Rhodotorula toruloides RHTO_02265 (Protein of MTCP1 family) [M7XB90]

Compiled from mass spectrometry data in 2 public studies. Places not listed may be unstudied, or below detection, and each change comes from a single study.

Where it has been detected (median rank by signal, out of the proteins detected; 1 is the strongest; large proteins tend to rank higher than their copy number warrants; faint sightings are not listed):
• cultured cells	no. 790 of 2600 (2 studies, 500 to 1100)

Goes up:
• 120 h stationary phase vs 48 h exponential phase, in Rhodotorula toruloides cells grown on xylose in batch bioreactors: 2.4x (n=3)
• 168 h late stationary phase vs 48 h exponential phase, in Rhodotorula toruloides cells grown on xylose in batch bioreactors: 2.1x (n=3)